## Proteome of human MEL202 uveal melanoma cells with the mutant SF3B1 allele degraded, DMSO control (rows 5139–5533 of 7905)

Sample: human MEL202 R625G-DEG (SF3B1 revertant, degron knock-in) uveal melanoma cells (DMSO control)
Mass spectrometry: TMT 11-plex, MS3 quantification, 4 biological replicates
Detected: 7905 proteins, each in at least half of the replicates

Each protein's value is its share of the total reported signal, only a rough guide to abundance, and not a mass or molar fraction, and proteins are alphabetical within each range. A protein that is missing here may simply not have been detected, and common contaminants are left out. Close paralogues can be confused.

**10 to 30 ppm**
ABI2 (Abl interactor 2)
ABRAXAS1 (BRCA1-A complex subunit Abraxas 1)
ADO (2-aminoethanethiol dioxygenase)
ADRM1 (Proteasomal ubiquitin receptor ADRM1)
AGTPBP1 (Cytosolic carboxypeptidase 1)
AKAP11 (A-kinase anchor protein 11)
AKT1S1 (Proline-rich AKT1 substrate 1)
ALAD (Delta-aminolevulinic acid dehydratase)
ALDH1L2 (Mitochondrial 10-formyltetrahydrofolate dehydrogenase)
ALDOC (Fructose-bisphosphate aldolase C)
ALKBH1 (Nucleic acid dioxygenase ALKBH1)
ALKBH2 (DNA oxidative demethylase ALKBH2)
ALKBH5 (RNA demethylase ALKBH5)
ALKBH8 (tRNA (carboxymethyluridine(34)-5-O)-methyltransferase ALKBH8)
ANKIB1 (Ankyrin repeat and IBR domain-containing protein 1)
ANO10 (Anoctamin-10)
AP1S1 (AP-1 complex subunit sigma-1A)
AP3M2 (AP-3 complex subunit mu-2)
ARFIP2 (Arfaptin-2)
ARHGEF6 (Rho guanine nucleotide exchange factor 6)
ARSB (Arylsulfatase B)
ASPM (Abnormal spindle-like microcephaly-associated protein)
ASRGL1 (Isoaspartyl peptidase/L-asparaginase)
ATG101 (Autophagy-related protein 101)
ATG16L1 (Autophagy-related protein 16-1)
ATG4C (Cysteine protease ATG4C)
ATP5IF1 (ATPase inhibitor, mitochondrial)
ATXN7L3B (Ataxin-7-like protein 3B)
AUH (Methylglutaconyl-CoA hydratase, mitochondrial)
B3GALT6 (Beta-1,3-galactosyltransferase 6)
BCAM (Basal cell adhesion molecule)
BCAS3 (BCAS3 microtubule associated cell migration factor)
BCL9 (B-cell CLL/lymphoma 9 protein)
BICRA (BRD4-interacting chromatin-remodeling complex-associated protein)
BNIP2 (BCL2/adenovirus E1B 19 kDa protein-interacting protein 2)
BPGM (Bisphosphoglycerate mutase)
BRAF (Serine/threonine-protein kinase B-raf)
BRCA1 (Breast cancer type 1 susceptibility protein)
BRMS1L (Breast cancer metastasis-suppressor 1-like protein)
BTD (Biotinidase)
BUD13 (BUD13 homolog)
C1orf52 (UPF0690 protein C1orf52)
C9orf72 (Guanine nucleotide exchange factor C9orf72)
CA13 (Carbonic anhydrase 13)
CALCOCO2 (Calcium-binding and coiled-coil domain-containing protein 2)
CARHSP1 (Calcium-regulated heat-stable protein 1)
CCDC174 (Coiled-coil domain-containing protein 174)
CCDC82 (Coiled-coil domain-containing protein 82)
CCN1 (CCN family member 1)
CCNB2 (G2/mitotic-specific cyclin-B2)
CCPG1 (Cell cycle progression protein 1)
CD58 (Lymphocyte function-associated antigen 3)
CDAN1 (Codanin-1)
CDIPT (CDP-diacylglycerol--inositol 3-phosphatidyltransferase)
CDK2AP1 (Cyclin-dependent kinase 2-associated protein 1)
CDK8 (Cyclin-dependent kinase 8)
CDR2 (Cerebellar degeneration-related protein 2)
CDT1 (DNA replication factor Cdt1)
CEP43 (Centrosomal protein 43)
CERS2 (Ceramide synthase 2)
CHCHD2 (Coiled-coil-helix-coiled-coil-helix domain-containing protein 2)
CHD9 (Chromodomain-helicase-DNA-binding protein 9)
CHMP1B (Charged multivesicular body protein 1b)
CHMP4A (Charged multivesicular body protein 4a)
CNNM4 (Metal transporter CNNM4)
CNOT6 (CCR4-NOT transcription complex subunit 6)
CNOT6L (CCR4-NOT transcription complex subunit 6-like)
COA4 (Cytochrome c oxidase assembly factor 4 homolog, mitochondrial)
COL18A1 (Collagen alpha-1(XVIII) chain)
COL5A1 (Collagen alpha-1(V) chain)
COX6C (Cytochrome c oxidase subunit 6C)
CROT (Peroxisomal carnitine O-octanoyltransferase)
CSGALNACT2 (Chondroitin sulfate N-acetylgalactosaminyltransferase 2)
CSRP2 (Cysteine and glycine-rich protein 2)
CYB561 (Transmembrane ascorbate-dependent reductase CYB561)
DEGS1 (Sphingolipid delta(4)-desaturase DES1)
DENND4B (DENN domain-containing protein 4B)
DESI1 (Desumoylating isopeptidase 1)
DNAAF10 (Dynein axonemal assembly factor 10)
DPY19L3 (Protein C-mannosyl-transferase DPY19L3)
DPY19L4 (Probable C-mannosyltransferase DPY19L4)
DROSHA (Ribonuclease 3)
DTD1 (D-aminoacyl-tRNA deacylase 1)
DYNC2I1 (Cytoplasmic dynein 2 intermediate chain 1)
DYNC2LI1 (Cytoplasmic dynein 2 light intermediate chain 1)
ECE2 (Endothelin-converting enzyme 2)
EFR3B (Protein EFR3 homolog B)
ENPP1 (Ectonucleotide pyrophosphatase/phosphodiesterase family member 1)
ENSA (Alpha-endosulfine)
EOGT (EGF domain-specific O-linked N-acetylglucosamine transferase)
ETV3 (ETS translocation variant 3)
F8A1 (40-kDa huntingtin-associated protein)
FAAP100 (Fanconi anemia core complex-associated protein 100)
FADS1 (Acyl-CoA (8-3)-desaturase)
FAM118A (Protein FAM118A)
FAR2 (Fatty acyl-CoA reductase 2)
FER (Tyrosine-protein kinase Fer)
FIRRM (FIGNL1-interacting regulator of recombination and mitosis)
FITM2 (Acyl-coenzyme A diphosphatase FITM2)
FKBP14 (Peptidyl-prolyl cis-trans isomerase FKBP14)
FRMD4A (FERM domain-containing protein 4A)
FRMD4B (FERM domain-containing protein 4B)
FUCA1 (Tissue alpha-L-fucosidase)
GALNT4 (Polypeptide N-acetylgalactosaminyltransferase 4)
GAS2L3 (GAS2-like protein 3)
GATB (Glutamyl-tRNA(Gln) amidotransferase subunit B, mitochondrial)
GLUD2 (Glutamate dehydrogenase 2, mitochondrial)
GOLM2 (Protein GOLM2)
GPATCH11 (G patch domain-containing protein 11)
GPN1 (GPN-loop GTPase 1)
GPR107 (Protein GPR107)
GPX1 (Glutathione peroxidase 1)
GSTA4 (Glutathione S-transferase A4)
GSTM2 (Glutathione S-transferase Mu 2)
GSTM4 (Glutathione S-transferase Mu 4)
GTF2IRD1 (General transcription factor II-I repeat domain-containing protein 1)
GTSE1 (G2 and S phase-expressed protein 1)
GULP1 (PTB domain-containing engulfment adapter protein 1)
H2AC6 (Histone H2A type 1-C)
H2AX (Histone H2AX)
H6PD (GDH/6PGL endoplasmic bifunctional protein)
HACD1 (Very-long-chain (3R)-3-hydroxyacyl-CoA dehydratase 1)
HAUS3 (HAUS augmin-like complex subunit 3)
HDAC5 (Histone deacetylase 5)
HDDC2 (5'-deoxynucleotidase HDDC2)
HEBP2 (Heme-binding protein 2)
HINT2 (Adenosine 5'-monophosphoramidase HINT2)
HLCS (Biotin--protein ligase)
HMG20B (SWI/SNF-related matrix-associated actin-dependent regulator of chromatin subfamily E member 1-related)
HMGA2 (High mobility group protein HMGI-C)
HMGXB4 (HMG domain-containing protein 4)
HSD17B7 (3-keto-steroid reductase/17-beta-hydroxysteroid dehydrogenase 7)
HSD17B8 ((3R)-3-hydroxyacyl-CoA dehydrogenase)
HSPA13 (Heat shock 70 kDa protein 13)
IFT25 (Intraflagellar transport protein 25 homolog)
IFT56 (Intraflagellar transport protein 56)
INPP5F (Phosphatidylinositide phosphatase SAC2)
IRF3 (Interferon regulatory factor 3)
ISOC2 (Isochorismatase domain-containing protein 2)
IVNS1ABP (Influenza virus NS1A-binding protein)
JADE2 (E3 ubiquitin-protein ligase Jade-2)
KATNAL1 (Katanin p60 ATPase-containing subunit A-like 1)
KBTBD11 (Kelch repeat and BTB domain-containing protein 11)
KCMF1 (E3 ubiquitin-protein ligase KCMF1)
KCTD9 (BTB/POZ domain-containing protein KCTD9)
KDM4B (Lysine-specific demethylase 4B)
KHNYN (Protein KHNYN)
KLHL12 (Kelch-like protein 12)
KLHL20 (Kelch-like protein 20)
KLHL9 (Kelch-like protein 9)
KMT2B (Histone-lysine N-methyltransferase 2B)
KPNA1 (Importin subunit alpha-5)
L1CAM (Neural cell adhesion molecule L1)
LAMTOR3 (Ragulator complex protein LAMTOR3)
LARP1B (La-related protein 1B)
LEPROTL1 (Leptin receptor overlapping transcript-like 1)
LSM3 (U6 snRNA-associated Sm-like protein LSm3)
MAGED1 (Melanoma-associated antigen D1)
MAPK9 (Mitogen-activated protein kinase 9)
MAST2 (Microtubule-associated serine/threonine-protein kinase 2)
MAU2 (MAU2 chromatid cohesion factor homolog)
MBOAT2 (Membrane-bound glycerophospholipid O-acyltransferase 2)
MCM10 (Protein MCM10 homolog)
MDP1 (Magnesium-dependent phosphatase 1)
MEAF6 (Chromatin modification-related protein MEAF6)
MEAK7 (MTOR-associated protein MEAK7)
MED24 (Mediator of RNA polymerase II transcription subunit 24)
MED25 (Mediator of RNA polymerase II transcription subunit 25)
MED26 (Mediator of RNA polymerase II transcription subunit 26)
MED9 (Mediator of RNA polymerase II transcription subunit 9)
MELTF (Melanotransferrin)
METTL26 (Methyltransferase-like 26)
MFGE8 (Lactadherin)
MFSD10 (Major facilitator superfamily domain-containing protein 10)
MGAT2 (Alpha-1,6-mannosyl-glycoprotein 2-beta-N-acetylglucosaminyltransferase)
MINDY3 (Ubiquitin carboxyl-terminal hydrolase MINDY-3)
MLKL (Mixed lineage kinase domain-like protein)
MLPH (Melanophilin)
MMGT1 (ER membrane protein complex subunit 5)
MPG (DNA-3-methyladenine glycosylase)
MREG (Melanoregulin)
MRGBP (MRG/MORF4L-binding protein)
MRM2 (rRNA methyltransferase 2, mitochondrial)
MRPL23 (Large ribosomal subunit protein uL23m)
MRPL32 (Large ribosomal subunit protein bL32m)
MRPL42 (Large ribosomal subunit protein mL42)
MRPS11 (Small ribosomal subunit protein uS11m)
MRPS28 (Small ribosomal subunit protein bS1m)
MSRA (Mitochondrial peptide methionine sulfoxide reductase)
MSRB2 (Methionine-R-sulfoxide reductase B2, mitochondrial)
MSRB3 (Methionine-R-sulfoxide reductase B3)
MTFR1L (Mitochondrial fission regulator 1-like)
MTM1 (Myotubularin)
MTRES1 (Mitochondrial transcription rescue factor 1)
MTRFR (Mitochondrial translation release factor in rescue)
MTSS2 (Protein MTSS 2)
MTURN (Maturin)
MYD88 (Myeloid differentiation primary response protein MyD88)
MYH16 (Putative uncharacterized protein MYH16)
NAAA (N-acylethanolamine-hydrolyzing acid amidase)
NCBP2AS2 (Protein NCBP2AS2)
NCKIPSD (NCK-interacting protein with SH3 domain)
NDUFAF3 (NADH dehydrogenase [ubiquinone] 1 alpha subcomplex assembly factor 3)
NDUFAF5 (Arginine-hydroxylase NDUFAF5, mitochondrial)
NEDD4 (E3 ubiquitin-protein ligase NEDD4)
NEK4 (Serine/threonine-protein kinase Nek4)
NEK6 (Serine/threonine-protein kinase Nek6)
NEURL4 (Neuralized-like protein 4)
NEXN (Nexilin)
NFAT5 (Nuclear factor of activated T-cells 5)
NFATC1 (Nuclear factor of activated T-cells, cytoplasmic 1)
NFYC (Nuclear transcription factor Y subunit gamma)
NMI (N-myc-interactor)
NOL4L (Nucleolar protein 4-like)
NOMO1 (BOS complex subunit NOMO1)
NQO2 (Ribosyldihydronicotinamide dehydrogenase [quinone])
NR3C1 (Glucocorticoid receptor)
NRBP2 (Nuclear receptor-binding protein 2)
NUDT16L1 (Tudor-interacting repair regulator protein)
NUP42 (Nucleoporin NUP42)
ORC1 (Origin recognition complex subunit 1)
PANK1 (Pantothenate kinase 1)
PAPOLG (Poly(A) polymerase gamma)
PARP14 (Protein mono-ADP-ribosyltransferase PARP14)
PAX3 (Paired box protein Pax-3)
PDE4B (3',5'-cyclic-AMP phosphodiesterase 4B)
PDE4D (3',5'-cyclic-AMP phosphodiesterase 4D)
PDXK (Pyridoxal kinase)
PEX12 (Peroxisome assembly protein 12)
PHKG2 (Phosphorylase b kinase gamma catalytic chain, liver/testis isoform)
PIBF1 (Progesterone-induced-blocking factor 1)
PITX2 (Pituitary homeobox 2)
PKNOX1 (Homeobox protein PKNOX1)
PLD1 (Phospholipase D1)
PLEKHB2 (Pleckstrin homology domain-containing family B member 2)
PLEKHM2 (Pleckstrin homology domain-containing family M member 2)
PMF1 (Polyamine-modulated factor 1)
POGLUT1 (Protein O-glucosyltransferase 1)
PPM1B (Protein phosphatase 1B)
PPP1R13B (Apoptosis-stimulating of p53 protein 1)
PPP1R35 (Protein phosphatase 1 regulatory subunit 35)
PPP2CA (Serine/threonine-protein phosphatase 2A catalytic subunit alpha isoform)
PRKAB1 (5'-AMP-activated protein kinase subunit beta-1)
PRKCE (Protein kinase C epsilon type)
PRPSAP2 (Phosphoribosyl pyrophosphate synthase-associated protein 2)
PRR3 (Proline-rich protein 3)
PTGR2 (Prostaglandin reductase 2)
PTGR3 (Prostaglandin reductase 3)
PTPMT1 (Phosphatidylglycerophosphatase and protein-tyrosine phosphatase 1)
PTTG1 (Securin)
PYGO2 (Pygopus homolog 2)
Q6ZSR9 (Uncharacterized protein FLJ45252)
R3HDM4 (R3H domain-containing protein 4)
RAB24 (Ras-related protein Rab-24)
RAB33B (Ras-related protein Rab-33B)
RAB43 (Ras-related protein Rab-43)
RAB6B (Ras-related protein Rab-6B)
RAD54L2 (Helicase ARIP4)
RALGAPA2 (Ral GTPase-activating protein subunit alpha-2)
RASA3 (Ras GTPase-activating protein 3)
RASSF2 (Ras association domain-containing protein 2)
RBM20 (RNA-binding protein 20)
RBM41 (RNA-binding protein 41)
RC3H1 (Roquin-1)
RC3H2 (Roquin-2)
RCBTB1 (RCC1 and BTB domain-containing protein 1)
RCHY1 (RING finger and CHY zinc finger domain-containing protein 1)
RER1 (Protein RER1)
RETREG3 (Reticulophagy regulator 3)
REXO1 (RNA exonuclease 1 homolog)
RFTN2 (Raftlin-2)
RHOQ (Rho-related GTP-binding protein RhoQ)
RIMOC1 (RAB7A-interacting MON1-CCZ1 complex subunit 1)
RLIG1 (RNA ligase 1)
RMDN2 (Regulator of microtubule dynamics protein 2)
RMND1 (Required for meiotic nuclear division protein 1 homolog)
RNF114 (E3 ubiquitin-protein ligase RNF114)
RNF13 (E3 ubiquitin-protein ligase RNF13)
RNF145 (RING finger protein 145)
RNPC3 (RNA-binding region-containing protein 3)
RPIA (Ribose-5-phosphate isomerase)
RPP40 (Ribonuclease P protein subunit p40)
RPUSD4 (Pseudouridylate synthase RPUSD4, mitochondrial)
RRAS (Ras-related protein R-Ras)
RRN3 (RNA polymerase I-specific transcription initiation factor RRN3)
RSPRY1 (RING finger and SPRY domain-containing protein 1)
RTKN (Rhotekin)
RUFY3 (Protein RUFY3)
RXRB (Retinoic acid receptor RXR-beta)
RYBP (RING1 and YY1-binding protein)
SEC61B (Protein transport protein Sec61 subunit beta)
SEMA4C (Semaphorin-4C)
SETD7 (Histone-lysine N-methyltransferase SETD7)
SHARPIN (Sharpin)
SHROOM2 (Protein Shroom2)
SIK2 (Serine/threonine-protein kinase SIK2)
SIRT6 (NAD-dependent protein deacylase sirtuin-6)
SLC25A17 (Peroxisomal membrane protein PMP34)
SLC25A33 (Solute carrier family 25 member 33)
SLC26A6 (Solute carrier family 26 member 6)
SMC1B (Structural maintenance of chromosomes protein 1B)
SNAPC1 (snRNA-activating protein complex subunit 1)
SNRPC (U1 small nuclear ribonucleoprotein C)
SNX19 (Sorting nexin-19)
SNX33 (Sorting nexin-33)
SOCS6 (Suppressor of cytokine signaling 6)
SORBS3 (Vinexin)
SOWAHC (Ankyrin repeat domain-containing protein SOWAHC)
SOX4 (Transcription factor SOX-4)
SP1 (Transcription factor Sp1)
SPAST (Spastin)
SSH3 (Protein phosphatase Slingshot homolog 3)
SSNA1 (Microtubule nucleation factor SSNA1)
STX17 (Syntaxin-17)
STX6 (Syntaxin-6)
SUGCT (Succinyl-CoA:glutarate CoA-transferase)
SUMF1 (Formylglycine-generating enzyme)
SUPT7L (STAGA complex 65 subunit gamma)
SYNGR1 (Synaptogyrin-1)
SYVN1 (E3 ubiquitin-protein ligase synoviolin)
TAP2 (Antigen peptide transporter 2)
TAPT1 (Transmembrane anterior posterior transformation protein 1 homolog)
TARS3 (Threonine--tRNA ligase 2, cytoplasmic)
TBC1D17 (TBC1 domain family member 17)
TBC1D20 (TBC1 domain family member 20)
TBC1D22B (TBC1 domain family member 22B)
TCF12 (Transcription factor 12)
TCIRG1 (V-type proton ATPase 116 kDa subunit a 3)
TCP11L1 (T-complex protein 11-like protein 1)
TDRD3 (Tudor domain-containing protein 3)
TGFBR1 (TGF-beta receptor type-1)
THOC6 (THO complex subunit 6)
TIA1 (Cytotoxic granule associated RNA binding protein TIA1)
TIGAR (Fructose-2,6-bisphosphatase TIGAR)
TIMM29 (Mitochondrial import inner membrane translocase subunit Tim29)
TLE1 (Transducin-like enhancer protein 1)
TMC6 (Transmembrane channel-like protein 6)
TMEM104 (Transmembrane protein 104)
TMEM106B (Transmembrane protein 106B)
TMEM109 (Voltage-gated monoatomic cation channel TMEM109)
TMEM120B (Transmembrane protein 120B)
TMEM168 (Transmembrane protein 168)
TMEM223 (Transmembrane protein 223)
TMEM245 (Transmembrane protein 245)
TMEM41A (Transmembrane protein 41A)
TMEM9 (Proton-transporting V-type ATPase complex assembly regulator TMEM9)
TNRC6A (Trinucleotide repeat-containing gene 6A protein)
TOMM5 (Mitochondrial import receptor subunit TOM5 homolog)
TOMM6 (Mitochondrial import receptor subunit TOM6 homolog)
TPPP (Tubulin polymerization-promoting protein)
TRAF5 (TNF receptor-associated factor 5)
TRAPPC1 (Trafficking protein particle complex subunit 1)
TRAPPC10 (Trafficking protein particle complex subunit 10)
TRAPPC6B (Trafficking protein particle complex subunit 6B)
TRIAP1 (TP53-regulated inhibitor of apoptosis 1)
TSPAN14 (Tetraspanin-14)
TST (Thiosulfate sulfurtransferase)
TTC13 (Tetratricopeptide repeat protein 13)
TTC33 (Tetratricopeptide repeat protein 33)
TTC39C (Tetratricopeptide repeat protein 39C)
TTC5 (Tetratricopeptide repeat protein 5)
TUT1 (Speckle targeted PIP5K1A-regulated poly(A) polymerase)
TYW5 (tRNA wybutosine-synthesizing protein 5)
UBE2B (Ubiquitin-conjugating enzyme E2 B)
UBN2 (Ubinuclein-2)
UIMC1 (BRCA1-A complex subunit RAP80)
USF2 (Upstream stimulatory factor 2)
USP28 (Ubiquitin carboxyl-terminal hydrolase 28)
UVRAG (UV radiation resistance-associated gene protein)
VAV2 (Guanine nucleotide exchange factor VAV2)
VEZT (Vezatin)
VGLL4 (Transcription cofactor vestigial-like protein 4)
VMA21 (Vacuolar ATPase assembly integral membrane protein VMA21)
VPS26B (Vacuolar protein sorting-associated protein 26B)
WBP2 (WW domain-binding protein 2)
WDR35 (WD repeat-containing protein 35)
WDR47 (WD repeat-containing protein 47)
WDR6 (tRNA (34-2'-O)-methyltransferase regulator WDR6)
WDR7 (WD repeat-containing protein 7)
WDR89 (WD repeat-containing protein 89)
WEE1 (Wee1-like protein kinase)
WLS (Protein wntless homolog)
WNK3 (Serine/threonine-protein kinase WNK3)
XIAP (E3 ubiquitin-protein ligase XIAP)
YEATS4 (YEATS domain-containing protein 4)
ZBTB14 (Zinc finger and BTB domain-containing protein 14)
ZCCHC7 (Zinc finger CCHC domain-containing protein 7)
ZKSCAN8 (Zinc finger protein with KRAB and SCAN domains 8)
ZNF24 (Zinc finger protein 24)
ZNF292 (Zinc finger protein 292)
ZNF580 (Zinc finger protein 580)
ZNF618 (Zinc finger protein 618)
ZNF768 (Zinc finger protein 768)
ZNF845 (Zinc finger protein 845)
ZNRD2 (Protein ZNRD2)